**PBANKA_0617100 (60S ribosomal protein L11a, putative), Plasmodium berghei**

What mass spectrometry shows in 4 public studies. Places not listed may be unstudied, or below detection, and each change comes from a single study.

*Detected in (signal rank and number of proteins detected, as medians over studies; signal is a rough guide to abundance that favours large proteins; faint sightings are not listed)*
schizonts [rank 270 of 1800 (1 study)]
zygotes [rank 290 of 1200 (1 study)]
salivary gland (Anopheles gambiae with Plasmodium berghei) [rank 680 of 3000 (1 study)]

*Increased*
Plasmodium berghei infection vs uninfected, in salivary glands of adult female Anopheles gambiae mosquitoes: quantified only in P. berghei infected (n=3)

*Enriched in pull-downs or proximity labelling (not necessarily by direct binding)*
mCherry-PP1c pull-down vs wild-type control pull-down, in anti-RFP pull-downs from Plasmodium berghei ANKA schizonts: 2.3x (n=5)